RWD domain-containing protein 2B (RWDD2B) in Homo sapiens

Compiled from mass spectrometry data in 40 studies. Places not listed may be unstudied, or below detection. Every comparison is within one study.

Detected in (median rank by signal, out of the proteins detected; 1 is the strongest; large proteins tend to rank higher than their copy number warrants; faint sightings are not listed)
bone marrow mesenchymal stem cells | no. 3800 of 7100 (1 study)
osteosarcoma cells | no. 3900 of 7100 (1 study)
giant cell tumor of bone cells | no. 3900 of 7000 (1 study)
K562 cells | no. 4200 of 8300 (2 studies, 4100 to 4400)
MCF7 cells | no. 3800 of 6400 (2 studies, 3200 to 4400)
osteoblasts | no. 4100 of 7100 (1 study)
T-REx-293 cells | no. 3600 of 5200 (1 study)
VCaP cells | no. 4500 of 7100 (1 study)
U2OS cells | no. 4600 of 7600 (2 studies, 4300 to 4900)
PC-3 cells | no. 5200 of 9000 (1 study)
Ramos cells | no. 4600 of 6800 (1 study)
DLD-1 cells | no. 4900 of 7800 (2 studies, 4500 to 5300)
melanoma cells | no. 4900 of 7400 (1 study)
HMy2.C1R cells | no. 5200 of 7700 (1 study)
PSN1 cells | no. 5600 of 8900 (1 study)
hTERT RPE-1 cells | no. 5300 of 7800 (2 studies, 4700 to 5800)
RC-K8 cells | no. 5500 of 7800 (1 study)
SH-SY5Y cells | no. 6000 of 9400 (1 study)
MDA-MB-468 cells | no. 6500 of 11000 (1 study)
LNCaP cells | no. 5900 of 8800 (1 study)
kidney tubular epithelial cells | no. 6200 of 9200 (1 study)
1321N1 cells | no. 6800 of 11000 (1 study)
D283 Med cells | no. 6700 of 9600 (1 study)
HCT116 cells | no. 7500 of 11000 (1 study)

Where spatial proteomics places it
cytosol | SGBS adipocytes, SGBS preadipocytes

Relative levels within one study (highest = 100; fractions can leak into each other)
T47D cells 100, MDA-MB-157 cells 83, SUM149PT cells 63, MCF7 cells 62, down to HCC1419 cells 45
MN-60 cells 100, Kasumi-10 cells 88, COG-LL-356h cells 83, CCRF-SB cells 74, down to 697 cells 26

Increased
human 22Rv1 prostate cancer cells vs human RWPE-1 benign prostate epithelial cells; 22Rv1 prostate cancer cells vs benign RWPE-1 cells, both in MEM: quantified only in 22Rv1 (n=3)
human A549 lung adenocarcinoma cells; bleomycin (60 ug/mL, 72 h) vs DMSO control: 1.6x (n=5)
H9 human embryonic stem cells differentiating into induced neurons by NGN2 induction; day 4 vs day 0 of neuronal differentiation: 1.3x (n=2)
H9 human embryonic stem cells differentiating into induced neurons by NGN2 induction; day 6 vs day 0 of neuronal differentiation: 1.4x (n=2)
H9 human embryonic stem cells differentiating into induced neurons by NGN2 induction; day 8 vs day 0 of neuronal differentiation: 1.5x (n=2)
H9 human embryonic stem cells differentiating into induced neurons by NGN2 induction; day 10 vs day 0 of neuronal differentiation: 1.4x (n=2)
H9 human embryonic stem cells differentiating into induced neurons by NGN2 induction; day 12 vs day 0 of neuronal differentiation: 1.5x (n=2)
human PC3 prostate cancer cells vs human RWPE-1 benign prostate epithelial cells; PC3 prostate cancer cells vs benign RWPE-1 cells, both in MEM: quantified only in PC3 (n=3)

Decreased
human acute myeloid leukaemia cells; TGS1 knockdown vs control shRNA: 1.5x (n=3)
patient-derived GNS166 glioma stem cells cultured as adherent neural stem cell cultures; 5 µM FRB44 vs untreated: 1.7x (n=4)
human HCT-116 colon cancer cells; CB039 (24 h) vs DMSO: 2.1x (n=4)
proliferative early-passage human IMR90 lung fibroblasts; DMAG-17 (3 days) vs untreated: 1.5x (n=3)
human induced pluripotent stem cells 201B7 vs human dermal fibroblasts HDF1388 in culture; iPSC 201B7 vs parental dermal fibroblasts: quantified only in Fibroblasts (n=3)
human iPSC-derived cardiomyocytes; day 60 vs day 5 of maturation, cTnC D65A mutant: quantified only in D65A day 5 (n=3)
human MCF7 breast cancer cells; tamoxifen-resistant (TAMR) vs parental, both serum-starved and unstimulated: 1.9x (n=3)
human MCF7 breast cancer cells; tamoxifen-resistant (TAMR) cells with 4-hydroxytamoxifen vs parental cells in normal medium: 1.7x (n=3)
human PSN1 pancreatic cancer cells; JNJ-64619178 plus indisulam (96 h) vs DMSO: 2.9x (n=8)
in vitro differentiated human SGBS adipocytes; 10 µM TBBPA vs DMSO (8 days): 1.9x (n=4)
in vitro differentiated human SGBS adipocytes; 10 µM TCBPA vs DMSO (8 days): 1.5x (n=4)
human SH-SY5Y neuroblastoma cells; differentiated vs undifferentiated, wild type: quantified only in Undiff WT (n=3)

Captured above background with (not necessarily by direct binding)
Af1521 macrodomain pull-downs from human HEK293T cells expressing YFP-PARP14 vs empty control-bead pull-downs from human HEK293T cells expressing YFP-PARP14; Af1521 beads vs empty beads, with wild-type PARP14 expressed: 3.8x (n=5, technical repeats)

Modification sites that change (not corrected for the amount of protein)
S173 phosphorylation (P57060): human BT-474 cells; 10% serum (10 min) vs untreated: 33x lower (n=4)
S173 phosphorylation (P57060): human ML-1 cells; 10% serum (10 min) vs untreated: 110x lower (n=4)
S275 phosphorylation (P57060): human DLD-1 cells; 10% serum (10 min) vs untreated: 8.7x higher (n=4)
S275 phosphorylation (P57060): human retinal pigment epithelial cells; USP7 inhibitor (2 h) vs untreated: 5.1x higher (n=3)
S275 phosphorylation (P57060): human retinal pigment epithelial cells; USP7 inhibitor (4 h) vs untreated: 7.2x higher (n=2)